Retinoic acid receptor RXR-gamma (Rxrg) in Mus musculus

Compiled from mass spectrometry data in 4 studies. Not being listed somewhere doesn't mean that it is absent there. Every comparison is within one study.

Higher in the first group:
- liver of mice; CDAHFD vs regular chow: 1.5× (n=6)

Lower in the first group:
- hearts of mice; AAV wild-type Rbm20 vs PBS, in wild-type mice: 1.9× (n=4)
- right ventricle of mice; Pkp2 conditional knockout vs control: 1.9× (n=5)

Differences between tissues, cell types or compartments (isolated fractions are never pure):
- Mus musculus; cranial vs spinal motor neurons, both untreated at 0 h: 1.9× lower (n=2)